== DNPEP, Aspartyl aminopeptidase in Canis lupus [A0A5F4D8D4] ==

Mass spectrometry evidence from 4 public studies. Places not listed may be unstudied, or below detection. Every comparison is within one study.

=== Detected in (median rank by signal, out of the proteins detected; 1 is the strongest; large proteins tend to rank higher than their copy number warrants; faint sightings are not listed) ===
- mammary tumor; #120 of 2000 (1 study)
- MDCK cells (Canis lupus familiaris with Influenza A virus); #790 of 1300 (1 study)
- SI-6 cells (Canis lupus familiaris with Influenza A virus); #870 of 1300 (1 study)
- endothelial colony-forming cells; #3600 of 7200 (1 study)

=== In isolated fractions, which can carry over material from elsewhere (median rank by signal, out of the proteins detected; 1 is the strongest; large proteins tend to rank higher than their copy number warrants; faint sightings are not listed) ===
- jejunum, mucus; #180 of 3500 (1 study)
- duodenum, mucus; #230 of 3300 (1 study)
- ileum, mucus; #270 of 3100 (1 study)
- cecum, mucus; #370 of 2700 (1 study)
- proximal colon, mucus; #440 of 3200 (1 study)
- distal colon, mucus; #580 of 3600 (1 study)